Title: RBM22, Pre-mRNA-splicing factor RBM22 homolog in Plasmodium falciparum

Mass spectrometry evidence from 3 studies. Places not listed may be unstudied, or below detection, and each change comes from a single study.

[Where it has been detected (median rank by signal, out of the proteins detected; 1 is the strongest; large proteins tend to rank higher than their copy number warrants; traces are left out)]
cultured cells: #1400 of 3800 (2 studies, 1400 to 1500)
asexual blood stage (Plasmodium falciparum with Homo sapiens): #2500 of 5900 (1 study)
gametocytes: #2200 of 4300 (1 study)